# Virotrap interactors of full-length paxillin versus an eDHFR control in human HEK293T cells

Paxillin (PXN) is a scaffold protein of focal adhesions, the sites where integrins link the actin cytoskeleton to the extracellular matrix; it carries LD motifs and LIM domains that dock many signalling and structural proteins. The bait was fused to HIV-1 GAG and packed into virus-like particles that bud from transfected HEK293T cells; particles were captured from the medium via a FLAG-tagged envelope protein and compared with particles carrying an unrelated bacterial DHFR bait.

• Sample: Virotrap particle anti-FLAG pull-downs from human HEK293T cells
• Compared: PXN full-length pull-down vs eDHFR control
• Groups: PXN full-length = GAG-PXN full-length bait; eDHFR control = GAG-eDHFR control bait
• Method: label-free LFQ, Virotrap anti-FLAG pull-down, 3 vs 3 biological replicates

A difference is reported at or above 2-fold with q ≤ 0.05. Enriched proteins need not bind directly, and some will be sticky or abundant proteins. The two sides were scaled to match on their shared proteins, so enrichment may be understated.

Of 515 proteins compared, 32 were enriched.

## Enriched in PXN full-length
• VCL (Vinculin) — 21-fold, q=5e-06
• FERMT2 (Fermitin family homolog 2) — 16-fold, q=0.0001
• GOLM1 (Golgi membrane protein 1) — 3.7-fold, q=0.0002
• SLC39A14 (Metal cation symporter ZIP14) — 3.5-fold, q=0.0004
• CC2D1A (Coiled-coil and C2 domain-containing protein 1A) — 3.3-fold, q=0.001
• RSU1 (Ras suppressor protein 1) — 2.8-fold, q=0.005
• CHMP1A (Charged multivesicular body protein 1a) — 2.6-fold, q=0.003
• PIP5K1A (Phosphatidylinositol 4-phosphate 5-kinase type-1 alpha) — 2.4-fold, q=0.02
• TLN1 (Talin-1) — 2.4-fold, q=0.0007
• ILK (Scaffold protein ILK) — 2.3-fold, q=0.0004
• NOTCH2 (Neurogenic locus notch homolog protein 2) — 2.2-fold, q=0.01
• CHMP4B (Charged multivesicular body protein 4b) — 2.2-fold, q=0.0005
• PLK1 (Serine/threonine-protein kinase PLK1) — 2.2-fold, q=0.05
• PTPRF (Receptor-type tyrosine-protein phosphatase F) — 2.2-fold, q=0.003
• SERINC1 (Serine incorporator 1) — 2.2-fold, q=0.008
• CHMP3 (Charged multivesicular body protein 3) — 2.1-fold, q=0.002
• MDN1 (Midasin) — 2.1-fold, q=0.01
• ANXA6 (Annexin A6) — 2-fold, q=0.01
• CHMP2A (Charged multivesicular body protein 2a) — 2-fold, q=0.003

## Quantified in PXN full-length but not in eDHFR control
• PXN (Paxillin) — 3/3 replicates
• AMOT (Angiomotin) — 3/3 replicates
• CHMP5 (Charged multivesicular body protein 5) — 3/3 replicates
• LIMS1 (LIM and senescent cell antigen-like-containing domain protein 1) — 3/3 replicates
• CHMP2B (Charged multivesicular body protein 2b) — 3/3 replicates
• SCAMP4 (Secretory carrier-associated membrane protein 4) — 3/3 replicates
• PARVB (Beta-parvin) — 3/3 replicates
• NF2 (Merlin) — 3/3 replicates
• ARF5 (ADP-ribosylation factor 5) — 3/3 replicates
• CLDND1 (Claudin domain-containing protein 1) — 3/3 replicates
• PARVA (Alpha-parvin) — 3/3 replicates
• GOLGA7 (Golgin subfamily A member 7) — 3/3 replicates
• GNA11/GNA14 (Guanine nucleotide-binding protein subunit alpha-11) — 3/3 replicates

The top partners form the core of the focal adhesion: vinculin, talin-1, kindlin-2 (FERMT2), and the ILK–PINCH (LIMS1)–parvin complex with RSU1. Several ESCRT-III subunits (CHMP proteins) are also enriched; these take part in budding of the particles from the membrane, so their link to paxillin itself is less certain.